Title: KLC1, Kinesin light chain 1 in Homo sapiens (entries 1 to 254 of 1018)

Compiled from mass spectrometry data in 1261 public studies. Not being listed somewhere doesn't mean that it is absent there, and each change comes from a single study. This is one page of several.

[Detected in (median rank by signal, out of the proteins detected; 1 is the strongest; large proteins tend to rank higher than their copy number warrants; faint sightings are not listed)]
HLE-B3 cells	#160 of 4600 (1 study)
pluripotent stem cell-derived neurons	#150 of 4100 (1 study)
iPSC-derived neuronal cells	#220 of 7600 (1 study)
iPSC-derived dopaminergic neurons	#250 of 8800 (1 study)
mammary epithelial and breast cancer cell lines	#170 of 4300 (1 study)
iPSC-derived neural cells	#260 of 8300 (1 study)
LM2 cells	#250 of 7400 (1 study)
GSC456 glioblastoma stem cells	#260 of 7000 (1 study)
HFFF2 cells	#260 of 6700 (1 study)
iPSC-derived retinal pigment epithelium	#330 of 7600 (1 study)
AC16 cells (Homo sapiens with Severe acute respiratory syndrome coronavirus 2)	#250 of 4400 (1 study)
SK-N-SH cells (Homo sapiens with Severe acute respiratory syndrome coronavirus 2)	#260 of 4600 (1 study)
testis	#310 of 5700 (1 study)
HFFF2 cells (Homo sapiens with Human betaherpesvirus 5)	#340 of 6800 (1 study)
iPSC-derived astrocytes (Homo sapiens with JC polyomavirus)	#360 of 7600 (1 study)
midbrain organoids	#280 of 4400 (2 studies, 150 to 410)
luminal progenitor cells	#320 of 5800 (1 study)
induced neurons	#330 of 5900 (5 studies, 180 to 960)
MRC-5 cells (Homo sapiens with Simian adenovirus Y25 with Severe acute respiratory syndrome coronavirus 2)	#330 of 5900 (1 study)
cortical organoids	#310 of 4800 (5 studies, 260 to 510)
iPSC-derived cortical neurons	#330 of 5500 (2 studies, 260 to 410)
kidney tubular epithelial cells	#450 of 9200 (1 study)
urothelial tumoroids	#300 of 3800 (1 study)
hippocampal graft (Homo sapiens with Mus musculus)	#430 of 7600 (1 study)
fibroblasts (Homo sapiens with Murine respirovirus)	#430 of 7300 (1 study)
mesangial cells	#420 of 6800 (1 study)
iPSC-derived neurons	#420 of 6600 (5 studies, 180 to 1700)
embryoid bodies	#360 of 4700 (1 study)
urothelial tumor cells	#320 of 3700 (1 study)
OCI-Ly1 cells	#480 of 7900 (1 study)
T2 cells	#370 of 4700 (1 study)
HFFF-TERT fibroblasts	#450 of 6900 (2 studies, 340 to 570)
HK-2 cells (Homo sapiens with Severe acute respiratory syndrome coronavirus 2)	#360 of 4300 (1 study)
HFFF-TERT fibroblasts (Homo sapiens with Vaccinia virus)	#460 of 6900 (2 studies, 340 to 580)
cultured breast cell line	#460 of 6900 (1 study)
pleura	#420 of 5500 (1 study)
SW1990 cells	#470 of 7000 (1 study)
osteoblasts	#470 of 7100 (1 study)
skin-derived mast cells	#360 of 4100 (1 study)
TIG-3 cells	#460 of 6700 (1 study)
bone marrow stromal stem cells	#350 of 3700 (1 study)
MCF7 and T47D cells	#500 of 7400 (1 study)
HaCaT cells (Homo sapiens with Human alphaherpesvirus 1)	#450 of 5800 (1 study)
neurons	#450 of 5800 (1 study)
double-positive cells	#450 of 5800 (1 study)
KM12L4a cells	#460 of 5600 (1 study)
MRC-5 cells	#370 of 3500 (3 studies, 340 to 820)
coronary artery smooth muscle cells	#380 of 3700 (2 studies, 260 to 500)
peripheral blood mononuclear cells	#500 of 6300 (3 studies, 490 to 1100)
MAST109 cells	#600 of 8700 (1 study)
cortical neurons	#310 of 2200 (1 study)
TEX cells	#540 of 6800 (1 study)
differentiated neural progenitor cells	#520 of 5900 (1 study)
medulloblastoma	#600 of 7700 (2 studies, 540 to 660)
Mast97 cells	#640 of 8700 (1 study)
hTERT RPE-1 cells	#580 of 7100 (3 studies, 340 to 1000)
SGBS preadipocytes	#360 of 2600 (1 study)
SH-SY5Y cells	#600 of 7100 (16 studies, middle half 510 to 820)
iPSC-derived midbrain dopaminergic neurons	#590 of 6800 (2 studies, 530 to 640)
fibroblasts (Homo sapiens with human cytomegalovirus)	#590 of 6600 (1 study)
KCNR cells	#690 of 8700 (1 study)
lentoid bodies	#690 of 8700 (1 study)
ovarian clear cell carcinoma cells	#580 of 6100 (1 study)
dental pulp stem cells	#490 of 4400 (1 study)
medulloblastoma tumor	#680 of 8300 (1 study)
HCA2 fibroblasts	#330 of 2000 (1 study)
HFFF-TERT fibroblasts (Homo sapiens with Human betaherpesvirus 5)	#630 of 7000 (2 studies, 540 to 720)
urothelial cells (Homo sapiens with BK polyomavirus)	#660 of 7500 (1 study)
urothelial cells	#660 of 7500 (1 study)
trophoblast stem cells	#520 of 4400 (1 study)
Flp-In 293 cells	#680 of 7700 (1 study)
NB1 cells	#720 of 8300 (2 studies, 360 to 1100)
giant cell tumor of bone cells	#660 of 7000 (1 study)
A549-hACE2 cells (Homo sapiens with Severe acute respiratory syndrome coronavirus 2)	#640 of 6700 (1 study)
WM239A cells	#670 of 7200 (1 study)
iPSC-derived myoblasts	#600 of 5700 (1 study)
cerebral organoids	#600 of 5400 (9 studies, middle half 530 to 700)
NCI-H1568 cells	#700 of 7200 (1 study)
BT-549 cells	#640 of 5900 (4 studies, 480 to 1200)
A549-hACE2 cells	#690 of 6700 (1 study)
tumor	#670 of 6200 (1 study)
Tig120 fibroblasts	#500 of 3500 (1 study)
brain organoids (Homo sapiens with Oropouche virus)	#620 of 5200 (1 study)
BJ-5ta cells	#690 of 6400 (1 study)
SK-N-BE(2) cells (Homo sapiens with Human alphaherpesvirus 3)	#650 of 5600 (1 study)
liver sinusoidal endothelial cells	#730 of 6800 (1 study)
RD cells (Homo sapiens with Enterovirus A71)	#450 of 2600 (1 study)
WaGa cells (Homo sapiens with Merkel cell polyomavirus)	#580 of 4200 (1 study)
telencephalic organoids	#700 of 5900 (1 study)
WI-38 cells	#460 of 2500 (1 study)
THP-1 macrophages (Homo sapiens with Vaccinia virus)	#780 of 7200 (1 study)
pericytes (Homo sapiens with Severe acute respiratory syndrome coronavirus 2)	#750 of 6500 (1 study)
stem cell-derived cerebral organoids	#700 of 5600 (1 study)
bronchial epithelial cells	#630 of 4600 (2 studies, 350 to 920)
cancer-associated fibroblasts	#770 of 6700 (2 studies, 580 to 950)
synovial membrane	#780 of 7000 (1 study)
DKFZ-BT40 cells	#710 of 5600 (1 study)
iPSC-derived endothelial cells	#780 of 6700 (1 study)
RC-K8 cells	#840 of 7800 (1 study)
mesenchymal stem cells	#670 of 4800 (4 studies, 440 to 920)
cancer cell lines	#810 of 6900 (2 studies, 540 to 1100)
HFF-1 cells (Homo sapiens with Monkeypox virus)	#540 of 3000 (1 study)
hepatic stellate cells	#780 of 6400 (1 study)
organotypic epidermis	#800 of 6700 (1 study)
SKOV3-IP1 cells	#780 of 6300 (1 study)
1321N1 cells	#1000 of 11000 (1 study)
bone marrow mesenchymal stem cells	#730 of 5500 (2 studies, 510 to 950)
PeTa cells	#600 of 3700 (1 study)
SCaBER cells	#730 of 5400 (1 study)
Hs 578T cells	#750 of 5600 (2 studies, 720 to 770)
MD55A3 cells	#880 of 7700 (1 study)
Ewing sarcoma cells	#860 of 7300 (1 study)
prefrontal cortex	#720 of 5000 (2 studies, 520 to 910)
dermal lymphatic endothelial cells	#700 of 4600 (1 study)
pericytes (Homo sapiens with Human immunodeficiency virus 1 with Severe acute respiratory syndrome coronavirus 2)	#820 of 6500 (1 study)
dermal fibroblasts	#730 of 5000 (9 studies, middle half 630 to 1000)
endothelial cells	#670 of 4300 (1 study)
1BR3-hTERT cells	#880 of 7400 (1 study)
bladder cancer cell lines	#720 of 4900 (1 study)
meibomian gland carcinoma cells	#630 of 3800 (1 study)
HEK293 Flp-In cells	#950 of 8400 (1 study)
SNU-C5 cells (Homo sapiens with Escherichia coli)	#990 of 9100 (1 study)
dermal microvascular endothelial cells	#850 of 6700 (2 studies, 400 to 1300)
LNCaP AI cells	#860 of 6700 (1 study)
breast cell lines	#510 of 2300 (1 study)
neural stem cell spheroids	#550 of 2600 (1 study)
NCI-H660 cells	#1000 of 9500 (1 study)
dorsolateral prefrontal cortex	#570 of 2800 (1 study)
internal thoracic artery endothelial cells	#590 of 3000 (1 study)
valve interstitial cells	#930 of 7600 (1 study)
Ewing sarcoma xenograft tumors (Homo sapiens with Mus musculus)	#800 of 5600 (1 study)
SNU-C5 cells	#960 of 8000 (1 study)
NCI-H929 cells	#1000 of 8500 (1 study)
SCC13 cells	#720 of 4400 (1 study)
aortic endothelial cells	#860 of 6100 (2 studies, 500 to 1200)
A549 cells (Homo sapiens with Human adenovirus C serotype 5)	#820 of 5600 (1 study)
HUVEC	#870 of 6300 (6 studies, 530 to 1300)
neural stem cells	#1000 of 8400 (2 studies, 760 to 1300)
mammary xenograft tumor (Homo sapiens with Mus musculus)	#990 of 8100 (1 study)
cholangiocytes	#960 of 7500 (1 study)
SK-MEL-147 cells	#990 of 8000 (1 study)
gingival fibroblasts (Homo sapiens with Human alphaherpesvirus 1)	#810 of 5200 (1 study)
BeWo b30 cells	#720 of 4000 (1 study)
LS1034 cells	#1000 of 7900 (1 study)
bone marrow stromal cells	#600 of 2800 (2 studies, 510 to 690)
renal proximal tubular epithelial cells (Homo sapiens with BK polyomavirus)	#980 of 7500 (1 study)
D283 Med cells	#1100 of 9600 (1 study)
renal proximal tubular epithelial cells	#1000 of 7500 (1 study)
BLM cells	#1000 of 7700 (1 study)
brainstem organoids	#630 of 3000 (1 study)
NBL-S cells	#720 of 3900 (1 study)
bronchial epithelial cells (Homo sapiens with Severe acute respiratory syndrome coronavirus 2)	#850 of 5400 (1 study)
OVCAR-8 cells	#900 of 6000 (3 studies, 440 to 1300)
bronchial epithelial cells (Homo sapiens with Severe acute respiratory syndrome-related coronavirus)	#860 of 5400 (1 study)
synovial fibroblasts	#750 of 4100 (2 studies, 730 to 760)
HFF-1 cells (Homo sapiens with Human betaherpesvirus 5)	#840 of 5100 (1 study)
osteosarcoma cells	#990 of 7100 (1 study)
skin fibroblasts	#740 of 3900 (8 studies, middle half 630 to 880)
cerebral cortex	#870 of 5500 (5 studies, 540 to 2200)
KBM-7 cells	#1000 of 7500 (1 study)
hippocampus	#760 of 4100 (4 studies, 320 to 1300)
UPMM2 cells	#650 of 3000 (1 study)
glioblastoma tumor	#660 of 3100 (1 study)
SK-OV-3 cells	#740 of 3900 (5 studies, 300 to 1900)
A1847 cells	#800 of 4400 (1 study)
myoblasts (Homo sapiens with Zika virus)	#690 of 3300 (1 study)
A549 cells (Homo sapiens with Severe acute respiratory syndrome coronavirus 2)	#770 of 4100 (4 studies, 400 to 1100)
Patu-T cells	#630 of 2800 (1 study)
SET-2 cells	#930 of 5900 (1 study)
SK-MEL-28 cells	#1300 of 11000 (1 study)
colorectal cancer organoids	#960 of 6200 (3 studies, 760 to 1600)
COR-L24 cells	#1100 of 8500 (1 study)
skeletal muscle myotubes	#720 of 3400 (2 studies, 630 to 810)
GAMG cells	#1000 of 7000 (2 studies, 930 to 1100)
RPE1 cells	#760 of 3800 (4 studies, 420 to 920)
SW480 and SW620 cells	#740 of 3700 (1 study)
fibroblasts	#1000 of 6800 (5 studies, 430 to 1200)
nasal mucosa	#780 of 4000 (1 study)
JJN-3 cells	#1100 of 8400 (1 study)
HPNE cells	#880 of 4900 (1 study)
pancreatic neuroendocrine neoplasm	#1000 of 7000 (1 study)
UPMM3 cells	#710 of 3200 (1 study)
T-REx-293 cells	#1100 of 7100 (2 studies, 830 to 1300)
iPSC-derived cardiac cells	#1000 of 6800 (1 study)
lung endothelial cells	#1200 of 8500 (1 study)
pancreatic duct-like organoids	#910 of 5200 (2 studies, 490 to 1300)
tumor pericytes	#950 of 5600 (1 study)
DKFZ-BT66 cells	#960 of 5700 (1 study)
JeKo-1 cells	#950 of 5500 (1 study)
skeletal muscle organoids	#390 of 920 (1 study)
temporal cortex	#890 of 4800 (2 studies, 690 to 1100)
H9 embryonic stem cells	#860 of 4600 (1 study)
sensorimotor cortex	#730 of 3200 (1 study)
bone marrow mesenchymal stromal cells	#890 of 4800 (2 studies, 610 to 1200)
SQ20B cells	#730 of 3200 (1 study)
ARPE-19 cells	#1000 of 6600 (2 studies, 550 to 1500)
brain	#900 of 4900 (4 studies, 590 to 1500)
blood platelets	#660 of 2600 (4 studies, 250 to 1100)
cardiac endothelial cells	#1200 of 8400 (1 study)
KGN cells	#830 of 4100 (3 studies, 680 to 1100)
middle temporal gyrus	#750 of 3200 (1 study)
kidney endothelial cells	#1200 of 8500 (1 study)
neural progenitor cells	#830 of 4000 (6 studies, 590 to 1500)
SU-DIPGXIII cells	#680 of 2600 (1 study)
neuroepithelial stem cells	#750 of 3200 (1 study)
myoblasts	#680 of 2700 (2 studies, 670 to 700)
coronary artery endothelial cells	#830 of 3900 (4 studies, 510 to 1100)
A549-ACE2 cells (Homo sapiens with Severe acute respiratory syndrome coronavirus 2)	#1000 of 5700 (3 studies, 890 to 1500)
TT cells	#1200 of 8100 (1 study)
substantia nigra	#940 of 4800 (3 studies, 860 to 990)
low-grade serous ovarian carcinoma cell lines	#1000 of 5500 (1 study)
PC-3 cells	#1100 of 6400 (9 studies, middle half 890 to 1200)
A549-ACE2 cells	#1000 of 5700 (3 studies, 950 to 1500)
blood outgrowth endothelial cells	#1300 of 8300 (1 study)
brain endothelial cells	#1300 of 8500 (1 study)
OECM-1 cells	#1100 of 6700 (1 study)
esophageal epithelium	#700 of 2500 (1 study)
Flp-In T-REx 293 cells	#1300 of 8300 (1 study)
placenta barrier model	#1200 of 7000 (1 study)
astrocytes (Homo sapiens with Severe acute respiratory syndrome coronavirus 2)	#1100 of 5600 (1 study)
KMS-34 cells	#970 of 4700 (1 study)
retinal pigment epithelium	#1200 of 7100 (1 study)
Mono-Mac-6 cells	#1100 of 6000 (1 study)
cartilage chondrocytes	#790 of 3100 (1 study)
MKL-1 cells (Homo sapiens with Merkel cell polyomavirus)	#890 of 3900 (1 study)
intrahepatic cholangiocarcinoma cell lines	#740 of 2700 (1 study)
HAP1 cells	#1200 of 7100 (11 studies, middle half 1000 to 1600)
HaCaT cells	#1100 of 5800 (5 studies, 430 to 1700)
fibroblastic foci	#740 of 2700 (1 study)
A549 cells (Homo sapiens with Influenza B virus)	#1000 of 5300 (1 study)
naive pluripotent stem cells	#940 of 4300 (1 study)
liver endothelial cells	#1300 of 8400 (1 study)
foreskin fibroblasts	#790 of 3000 (3 studies, 210 to 1100)
MDA-MB-231 cells	#980 of 4600 (36 studies, middle half 700 to 1200)
UT-7 cells	#1100 of 5900 (1 study)
pericytes	#1200 of 6500 (1 study)
SK-N-SH cells (Homo sapiens with Japanese encephalitis virus)	#820 of 3200 (1 study)
cerebellar cortex	#560 of 1500 (1 study)
cerebellum	#890 of 3700 (5 studies, 450 to 1400)
nasal secretions	#550 of 1400 (1 study)
iPSC-derived astrocytes	#1200 of 6800 (4 studies, 990 to 2300)
SK-N-BE(2) cells	#1200 of 6600 (2 studies, 700 to 1700)
SUIT-2 cells	#710 of 2300 (2 studies, 680 to 730)
neuroblastoma cells	#580 of 1600 (3 studies, 460 to 870)
HMC3 cells	#1300 of 8100 (2 studies, 960 to 1700)
LM3 cells	#1100 of 5300 (1 study)
UPMD2 cells	#830 of 3200 (1 study)
Hs68 cells	#500 of 1200 (1 study)
EA.hy926 cells	#1300 of 7900 (2 studies, 1200 to 1400)
pancreatic stellate cells	#760 of 2600 (2 studies, 510 to 1000)
iPSC-derived cardioids	#1000 of 4600 (1 study)
DAOY cells	#1100 of 5900 (2 studies, 1100 to 1200)
H1688 cells	#700 of 2200 (1 study)
platelets	#860 of 3300 (6 studies, 390 to 1300)